Title: Protein content of Escherichia coli BL21(DE3) cells from a TEM β-lactamase degradation study (1 to 448 of 2244)

Whole-cell lysates of Escherichia coli BL21(DE3) were digested and measured by label-free data-independent acquisition mass spectrometry. The cells came from a study of compounds, derived from the β-lactamase inhibitor tazobactam, that act like molecular glues by steering TEM-family β-lactamases to the periplasmic protease DegP for destruction. The profile here pools all treatment groups.

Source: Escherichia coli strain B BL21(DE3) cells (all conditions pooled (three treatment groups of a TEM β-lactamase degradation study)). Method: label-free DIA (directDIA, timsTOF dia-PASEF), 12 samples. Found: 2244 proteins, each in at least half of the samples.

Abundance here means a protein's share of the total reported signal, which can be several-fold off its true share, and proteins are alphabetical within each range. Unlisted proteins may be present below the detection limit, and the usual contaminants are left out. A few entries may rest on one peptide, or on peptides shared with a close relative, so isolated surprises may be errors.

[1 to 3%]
gene,name
adk,Adenylate kinase
crr,PTS system glucose-specific EIIA component
fabA,3-hydroxydecanoyl-[acyl-carrier-protein] dehydratase
fusA,Elongation factor G
gapA,Glyceraldehyde-3-phosphate dehydrogenase A
grcA,Autonomous glycyl radical cofactor
pgk,Phosphoglycerate kinase
rbsB,Ribose import binding protein RbsB
tnaA,Tryptophanase
tsf,Elongation factor Ts
tufB,Elongation factor Tu 2

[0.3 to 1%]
gene,protein
acpP,Acyl carrier protein
ahpC,Alkyl hydroperoxide reductase C
apt,Adenine phosphoribosyltransferase
cspE,Cold shock-like protein CspE
cysK,Cysteine synthase A
degP,Periplasmic serine endoprotease DegP
deoB,Phosphopentomutase
dksA,RNA polymerase-binding transcription factor DksA
efp,Elongation factor P
eno,Enolase
fabB,3-oxoacyl-[acyl-carrier-protein] synthase 1
fabD,Malonyl CoA-acyl carrier protein transacylase
fbaA,Fructose-bisphosphate aldolase class 2
fkpA,FKBP-type peptidyl-prolyl cis-trans isomerase FkpA
frr,Ribosome-recycling factor
galK,Galactokinase
gatA,PTS system galactitol-specific EIIA component
gatZ,"D-tagatose-1,6-bisphosphate aldolase subunit GatZ"
gcvT,Aminomethyltransferase
glpK,Glycerol kinase
glpQ,"Glycerophosphodiester phosphodiesterase, periplasmic"
gnd,"6-phosphogluconate dehydrogenase, decarboxylating"
gpmA,"2,3-bisphosphoglycerate-dependent phosphoglycerate mutase"
gpmI,"2,3-bisphosphoglycerate-independent phosphoglycerate mutase"
greA,Transcription elongation factor GreA
groEL,Chaperonin GroEL
groES,Co-chaperonin GroES
hupA,DNA-binding protein HU-alpha
icd,Isocitrate dehydrogenase [NADP]
infA,Translation initiation factor IF-1
malE,Maltose/maltodextrin-binding periplasmic protein
mdh,Malate dehydrogenase
mglB,D-galactose/methyl-galactoside binding periplasmic protein MglB
ompA,Outer membrane protein A
ompC,Outer membrane porin C
oppA,Periplasmic oligopeptide-binding protein OppA
osmY,Osmotically-inducible protein Y
pckA,Phosphoenolpyruvate carboxykinase (ATP)
pflB,Formate acetyltransferase 1
potD,Spermidine/putrescine-binding periplasmic protein
ppa,Inorganic pyrophosphatase
ptsH,Phosphocarrier protein HPr
raiA,Ribosome-associated inhibitor A
ridA,2-iminobutanoate/2-iminopropanoate deaminase
rplI,Large ribosomal subunit protein bL9
rplL,Large ribosomal subunit protein bL12
rpsA,Small ribosomal subunit protein bS1
rpsB,Small ribosomal subunit protein uS2
rpsD,Small ribosomal subunit protein uS4
sodA,Superoxide dismutase [Mn]
sodB,Superoxide dismutase [Fe]
srlB,PTS system glucitol/sorbitol-specific EIIA component
tabA,Toxin-antitoxin biofilm protein TabA
talB,Transaldolase B
tig,Trigger factor
tpx,Thiol peroxidase
trxA,Thioredoxin 1
yajQ,Nucleotide-binding protein YajQ
yeaD,Putative glucose-6-phosphate 1-epimerase
yebC,Probable transcriptional regulatory protein YebC

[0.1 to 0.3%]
symbol,description
aceA,Isocitrate lyase
aceB,Malate synthase A
aceE,Pyruvate dehydrogenase E1 component
aceF,Dihydrolipoyllysine-residue acetyltransferase component of pyruvate dehydrogenase complex
ackA,Acetate kinase
agp,Glucose-1-phosphatase
ansB,L-asparaginase 2
arcA,Aerobic respiration control protein ArcA
argS,Arginine--tRNA ligase
aroK,Shikimate kinase 1
artI,Putative ABC transporter arginine-binding protein 2
asnS,Asparagine--tRNA ligase
aspA,Aspartate ammonia-lyase
aspC,Aspartate aminotransferase
aspS,Aspartate--tRNA ligase
bcp,Peroxiredoxin Bcp
bipA,Large ribosomal subunit assembly factor BipA
cdd,Cytidine deaminase
clpB,Chaperone protein ClpB
cmk,Cytidylate kinase
crl,Sigma factor-binding protein Crl
crp,DNA-binding transcriptional dual regulator CRP
cspA,Cold shock protein CspA
cspC,Cold shock-like protein CspC
cysS,Cysteine--tRNA ligase
dapD,"2,3,4,5-tetrahydropyridine-2,6-dicarboxylate N-succinyltransferase"
def,Peptide deformylase
degQ,Periplasmic pH-dependent serine endoprotease DegQ
deoC,Deoxyribose-phosphate aldolase
deoD,Purine nucleoside phosphorylase DeoD-type
dnaK,Chaperone protein DnaK
dsbA,Thiol:disulfide interchange protein DsbA
dsdA,D-serine dehydratase
eco,Ecotin
eda,KHG/KDPG aldolase
erpA,Iron-sulfur cluster insertion protein ErpA
ettA,Energy-dependent translational throttle protein EttA
fabF,3-oxoacyl-[acyl-carrier-protein] synthase 2
fabG,3-oxoacyl-[acyl-carrier-protein] reductase FabG
fabH,Beta-ketoacyl-[acyl-carrier-protein] synthase III
fabI,Enoyl-[acyl-carrier-protein] reductase [NADH] FabI
fdx,2Fe-2S ferredoxin
fklB,FKBP-type 22 kDa peptidyl-prolyl cis-trans isomerase
fldA,Flavodoxin 1
flu,Antigen 43
fmt,Methionyl-tRNA formyltransferase
fumA,"Fumarate hydratase class I, aerobic"
fur,Ferric uptake regulation protein
gadA,Glutamate decarboxylase alpha
galE,UDP-glucose 4-epimerase
galM,Aldose 1-epimerase
galU,UTP--glucose-1-phosphate uridylyltransferase
gatD,Galactitol 1-phosphate 5-dehydrogenase
gatY,"D-tagatose-1,6-bisphosphate aldolase subunit GatY"
glnB,Nitrogen regulatory protein P-II 1
glnH,Glutamine-binding periplasmic protein
glnS,Glutamine--tRNA ligase
gltX,Glutamate--tRNA ligase
glyA,Serine hydroxymethyltransferase
glyS,Glycine--tRNA ligase beta subunit
gmhA,Phosphoheptose isomerase
gnsB,Protein GnsB
grpE,Protein GrpE
grxB,Glutaredoxin 2
grxC,Glutaredoxin 3
grxD,Glutaredoxin 4
hchA,Protein/nucleic acid deglycase 1
hisJ,Histidine-binding periplasmic protein
hldD,ADP-L-glycero-D-manno-heptose-6-epimerase
hns,DNA-binding protein H-NS
hslO,33 kDa chaperonin
htpG,Chaperone protein HtpG
ibaG,Acid stress protein IbaG
ihfA,Integration host factor subunit alpha
ileS,Isoleucine--tRNA ligase
infB,Translation initiation factor IF-2
infC,Translation initiation factor IF-3
iscA,Iron-binding protein IscA
iscS,Cysteine desulfurase IscS
iscU,Iron-sulfur cluster assembly scaffold protein IscU
kbl,2-amino-3-ketobutyrate coenzyme A ligase
leuS,Leucine--tRNA ligase
lpdA,Dihydrolipoyl dehydrogenase
luxS,S-ribosylhomocysteine lyase
lysS,Lysine--tRNA ligase
lysU,"Lysine--tRNA ligase, heat inducible"
malM,Maltose operon periplasmic protein
manA,Mannose-6-phosphate isomerase
maoP,Macrodomain Ori protein
map,Methionine aminopeptidase
minD,Septum site-determining protein MinD
mlaC,Intermembrane phospholipid transport system binding protein MlaC
mtnN,5'-methylthioadenosine/S-adenosylhomocysteine nucleosidase
nanA,N-acetylneuraminate lyase
nanE,Putative N-acetylmannosamine-6-phosphate 2-epimerase
narG,Respiratory nitrate reductase 1 alpha chain
narL,Nitrate/nitrite response regulator protein NarL
ndk,Nucleoside diphosphate kinase
nfsB,Oxygen-insensitive NAD(P)H nitroreductase
nfuA,Fe/S biogenesis protein NfuA
nusA,Transcription termination/antitermination protein NusA
nusG,Transcription termination/antitermination protein NusG
ompF,Outer membrane porin F
ompR,DNA-binding dual transcriptional regulator OmpR
ompX,Outer membrane protein X
pepD,Cytosol non-specific dipeptidase
pgi,Glucose-6-phosphate isomerase
pheT,Phenylalanine--tRNA ligase beta subunit
ppiB,Peptidyl-prolyl cis-trans isomerase B
ppiC,Peptidyl-prolyl cis-trans isomerase C
prfB,Peptide chain release factor RF2
proX,Glycine betaine/proline betaine-binding periplasmic protein
pspE,Thiosulfate sulfurtransferase PspE
pth,Peptidyl-tRNA hydrolase
ptsI,Phosphoenolpyruvate-protein phosphotransferase
purA,Adenylosuccinate synthetase
pykA,Pyruvate kinase II
pykF,Pyruvate kinase I
pyrG,CTP synthase
rbfA,30S ribosome-binding factor
rho,Transcription termination factor Rho
rpiA,Ribose-5-phosphate isomerase A
rplA,Large ribosomal subunit protein uL1
rplB,Large ribosomal subunit protein uL2
rplE,Large ribosomal subunit protein uL5
rplF,Large ribosomal subunit protein uL6
rplJ,Large ribosomal subunit protein uL10
rplK,Large ribosomal subunit protein uL11
rplO,Large ribosomal subunit protein uL15
rplS,Large ribosomal subunit protein bL19
rplT,Large ribosomal subunit protein bL20
rplU,Large ribosomal subunit protein bL21
rpoB,DNA-directed RNA polymerase subunit beta
rpoC,DNA-directed RNA polymerase subunit beta'
rpsC,Small ribosomal subunit protein uS3
rpsE,Small ribosomal subunit protein uS5
rpsF,Small ribosomal subunit protein bS6
rpsJ,Small ribosomal subunit protein uS10
rpsK,Small ribosomal subunit protein uS11
rpsM,Small ribosomal subunit protein uS13
sdaB,L-serine dehydratase 2
serS,Serine--tRNA ligase
skp,Chaperone protein Skp
slyD,FKBP-type peptidyl-prolyl cis-trans isomerase SlyD
srlD,Sorbitol-6-phosphate 2-dehydrogenase
sseA,3-mercaptopyruvate sulfurtransferase
sspA,Stringent starvation protein A
suhB,Nus factor SuhB
surA,Chaperone SurA
tcyJ,L-cystine-binding protein TcyJ
tdcE,PFL-like enzyme TdcE
tktA,Transketolase 1
tolB,Tol-Pal system protein TolB
treC,Trehalose-6-phosphate hydrolase
trxB,Thioredoxin reductase
tyrS,Tyrosine--tRNA ligase
udp,Uridine phosphorylase
upp,Uracil phosphoribosyltransferase
valS,Valine--tRNA ligase
ybeD,UPF0250 protein YbeD
ybiS,"Probable L,D-transpeptidase YbiS"
yccU,Uncharacterized protein YccU
ycdY,Chaperone protein YcdY
yciN,Protein YciN
ydgH,Protein YdgH
ydhR,Putative monooxygenase YdhR
ydjA,Putative NAD(P)H nitroreductase YdjA
yeeN,Probable transcriptional regulatory protein YeeN
yeiP,Elongation factor P-like protein
yfcZ,UPF0381 protein YfcZ
ygfZ,tRNA-modifying protein YgfZ
yggX,Probable Fe(2+)-trafficking protein
ygiW,Protein YgiW
yjbJ,UPF0337 protein YjbJ
ynjE,Thiosulfate sulfurtransferase YnjE
znuA,High-affinity zinc uptake system protein ZnuA

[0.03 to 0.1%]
gene name,description
accB,Biotin carboxyl carrier protein of acetyl-CoA carboxylase
acnB,Aconitate hydratase B
acuI,Probable acrylyl-CoA reductase AcuI
add,Adenosine deaminase
adhE,Bifunctional aldehyde-alcohol dehydrogenase AdhE
alaS,Alanine--tRNA ligase
aldA,Lactaldehyde dehydrogenase
alsB,D-allose-binding periplasmic protein
aphA,Class B acid phosphatase
asd,Aspartate-semialdehyde dehydrogenase
atpA,ATP synthase subunit alpha
atpD,ATP synthase subunit beta
bglA,6-phospho-beta-glucosidase BglA
can,Carbonic anhydrase 2
clpX,ATP-dependent Clp protease ATP-binding subunit ClpX
cpdB,"2',3'-cyclic-nucleotide 2'-phosphodiesterase/3'-nucleotidase"
cpoB,Cell division coordinator CpoB
cpxR,Transcriptional regulatory protein CpxR
creA,Protein CreA
cysP,Thiosulfate-binding protein
cysQ,"3'(2'),5'-bisphosphate nucleotidase CysQ"
dapA,4-hydroxy-tetrahydrodipicolinate synthase
darP,Dual-action ribosomal maturation protein DarP
ddlA,D-alanine--D-alanine ligase A
deoA,Thymidine phosphorylase
der,GTPase Der
dhaL,"PEP-dependent dihydroxyacetone kinase, ADP-binding subunit DhaL"
dnaA,Chromosomal replication initiator protein DnaA
dppA,Dipeptide-binding protein
dps,DNA protection during starvation protein
dsbC,Thiol:disulfide interchange protein DsbC
dut,Deoxyuridine 5'-triphosphate nucleotidohydrolase
elbB,Glyoxalase ElbB
engB,Probable GTP-binding protein EngB
fabZ,3-hydroxyacyl-[acyl-carrier-protein] dehydratase FabZ
fdhE,Protein FdhE
fkpB,FKBP-type 16 kDa peptidyl-prolyl cis-trans isomerase
fnr,Fumarate and nitrate reduction regulatory protein
folA,Dihydrofolate reductase
folP,Dihydropteroate synthase
fre,NAD(P)H-flavin reductase
ftnA,Bacterial non-heme ferritin
ftsZ,Cell division protein FtsZ
galF,UTP--glucose-1-phosphate uridylyltransferase
galT,Galactose-1-phosphate uridylyltransferase
ghrB,Glyoxylate/hydroxypyruvate reductase B
glf,UDP-galactopyranose mutase
glk,Glucokinase
glmS,Glutamine--fructose-6-phosphate aminotransferase [isomerizing]
glnA,Glutamine synthetase
gloC,Hydroxyacylglutathione hydrolase GloC
glpD,Aerobic glycerol-3-phosphate dehydrogenase
gltA,Citrate synthase
gltI,Glutamate/aspartate import solute-binding protein
gmk,Guanylate kinase
gnsA,Protein GnsA
gpt,Xanthine-guanine phosphoribosyltransferase
gshA,Glutamate--cysteine ligase
guaA,GMP synthase [glutamine-hydrolyzing]
gyrA,DNA gyrase subunit A
hdeB,Acid stress chaperone HdeB
hemB,Delta-aminolevulinic acid dehydratase
hemC,Porphobilinogen deaminase
hemL,"Glutamate-1-semialdehyde 2,1-aminomutase"
hfq,RNA-binding protein Hfq
hinT,Purine nucleoside phosphoramidase
hisS,Histidine--tRNA ligase
hpt,Hypoxanthine phosphoribosyltransferase
hscB,Co-chaperone protein HscB
hslV,ATP-dependent protease subunit HslV
hxpB,Hexitol phosphatase B
ispH,4-hydroxy-3-methylbut-2-enyl diphosphate reductase
ivy,Inhibitor of vertebrate lysozyme
jayE,Putative protein JayE
katG,Catalase-peroxidase
kdsB,3-deoxy-manno-octulosonate cytidylyltransferase
lepA,Elongation factor 4
lipA,Lipoyl synthase
lolA,Outer-membrane lipoprotein carrier protein
manX,PTS system mannose-specific EIIAB component
mdaB,NADPH:quinone oxidoreductase MdaB
mdoG,Glucans biosynthesis protein G
metG,Methionine--tRNA ligase
miaB,tRNA-2-methylthio-N(6)-dimethylallyladenosine synthase
minE,Cell division topological specificity factor
mipA,MltA-interacting protein
mnmA,tRNA-specific 2-thiouridylase MnmA
moaB,Molybdenum cofactor biosynthesis protein B
modA,Molybdate-binding protein ModA
mog,Molybdopterin adenylyltransferase
mpl,"UDP-N-acetylmuramate--L-alanyl-gamma-D-glutamyl-meso-2,6-diaminoheptandioate ligase"
mppA,Periplasmic murein peptide-binding protein MppA
mprA,Transcriptional repressor MprA
mreB,Cell shape-determining protein MreB
msrC,Free methionine-R-sulfoxide reductase
mtlD,Mannitol-1-phosphate 5-dehydrogenase
murA,UDP-N-acetylglucosamine 1-carboxyvinyltransferase
murD,UDP-N-acetylmuramoylalanine--D-glutamate ligase
nadE,NH(3)-dependent NAD(+) synthetase
nanQ,N-acetylneuraminate anomerase NanQ
napA,Periplasmic nitrate reductase
narP,Nitrate/nitrite response regulator protein NarP
nemA,N-ethylmaleimide reductase
nfsA,Oxygen-insensitive NADPH nitroreductase
nikA,Nickel-binding periplasmic protein
nrdA,Ribonucleoside-diphosphate reductase 1 subunit alpha
nrdB,Ribonucleoside-diphosphate reductase 1 subunit beta
nusB,Transcription antitermination protein NusB
osmC,Peroxiredoxin OsmC
panD,Aspartate 1-decarboxylase
pepE,Peptidase E
pepN,Aminopeptidase N
pepQ,Xaa-Pro dipeptidase
pfkA,ATP-dependent 6-phosphofructokinase isozyme 1
pgl,6-phosphogluconolactonase
pgm,Phosphoglucomutase
pheS,Phenylalanine--tRNA ligase alpha subunit
phoP,Transcriptional regulatory protein PhoP
pnp,Polyribonucleotide nucleotidyltransferase
ppiA,Peptidyl-prolyl cis-trans isomerase A
ppnP,Pyrimidine/purine nucleoside phosphorylase
prfC,Peptide chain release factor RF3
prlC,Oligopeptidase A
proQ,RNA chaperone ProQ
proS,Proline--tRNA ligase
prs,Ribose-phosphate pyrophosphokinase
pstS,Phosphate-binding protein PstS
pta,Phosphate acetyltransferase
ptsN,Nitrogen regulatory protein
purB,Adenylosuccinate lyase
pyrC,Dihydroorotase
queA,S-adenosylmethionine:tRNA ribosyltransferase-isomerase
rbsK,Ribokinase
rcnB,Nickel/cobalt homeostasis protein RcnB
recA,Protein RecA
rfbB,"dTDP-glucose 4,6-dehydratase 1"
ribB,"3,4-dihydroxy-2-butanone 4-phosphate synthase"
rimM,Ribosome maturation factor RimM
rlmJ,Ribosomal RNA large subunit methyltransferase J
rluD,Ribosomal large subunit pseudouridine synthase D
rob,Right origin-binding protein
rplP,Large ribosomal subunit protein uL16
rplQ,Large ribosomal subunit protein bL17
rplY,Large ribosomal subunit protein bL25
rpoA,DNA-directed RNA polymerase subunit alpha
rpsG,Small ribosomal subunit protein uS7
rpsH,Small ribosomal subunit protein uS8
rpsI,Small ribosomal subunit protein uS9
rpsP,Small ribosomal subunit protein bS16
rraA,Regulator of ribonuclease activity A
rraB,Regulator of ribonuclease activity B
rsmC,Ribosomal RNA small subunit methyltransferase C
rsmG,Ribosomal RNA small subunit methyltransferase G
rsuA,Ribosomal small subunit pseudouridine synthase A
serC,Phosphoserine aminotransferase
sucB,Dihydrolipoyllysine-residue succinyltransferase component of 2-oxoglutarate dehydrogenase complex
sucC,Succinate--CoA ligase [ADP-forming] subunit beta
sucD,Succinate--CoA ligase [ADP-forming] subunit alpha
tdcB,L-threonine dehydratase catabolic TdcB
tehB,Tellurite methyltransferase
thrC,Threonine synthase
thrS,Threonine--tRNA ligase
tpiA,Triosephosphate isomerase
trmJ,tRNA (cytidine/uridine-2'-O-)-methyltransferase TrmJ
trpS,Tryptophan--tRNA ligase
tsx,Nucleoside-specific channel-forming protein Tsx
ushA,Protein UshA
uvrB,UvrABC system protein B
uxuA,Mannonate dehydratase
uxuB,D-mannonate oxidoreductase
wrbA,NAD(P)H dehydrogenase (quinone)
xthA,Exodeoxyribonuclease III
ybaK,Cys-tRNA(Pro)/Cys-tRNA(Cys) deacylase YbaK
ybdR,Uncharacterized zinc-type alcohol dehydrogenase-like protein YbdR
ybeL,Uncharacterized protein YbeL
ybiT,Probable ATP-binding protein YbiT
yceD,Large ribosomal RNA subunit accumulation protein YceD
ychF,Ribosome-binding ATPase YchF
yciI,Protein YciI
ydeN,Uncharacterized sulfatase YdeN
ydhQ,Protein YdhQ
yebY,Uncharacterized protein YebY
yeeZ,Protein YeeZ
yfcL,Uncharacterized protein YfcL
yfeX,Dye-decolorizing peroxidase YfeX
yfgD,Uncharacterized protein YfgD
yggL,Uncharacterized protein YggL
yggN,Uncharacterized protein YggN
yggS,Pyridoxal phosphate homeostasis protein
ygiN,Probable quinol monooxygenase YgiN
yhbS,Uncharacterized N-acetyltransferase YhbS
yhbY,RNA-binding protein YhbY
yhjJ,Protein YhjJ
yihI,Der GTPase-activating protein YihI
yjdM,Protein YjdM
yncE,Uncharacterized protein YncE
yoaB,RutC family protein YoaB
yqcA,Flavodoxin YqcA
yqfB,N(4)-acetylcytidine amidohydrolase
ytfP,Gamma-glutamylcyclotransferase family protein YtfP
zwf,Glucose-6-phosphate 1-dehydrogenase

Values are each protein's share of the total measured intensity, not absolute amounts. Translation factors (EF-Tu, EF-Ts, EF-G) and glycolytic enzymes rank at the top, as expected for a bacterial lysate. Periplasmic substrate-binding proteins for ribose, galactose, maltose and polyamines are also prominent, and the target protease DegP ranks among the most abundant proteins. Searches used only the BL21(DE3) reference proteome, so plasmid-borne TEM β-lactamase would not be reported.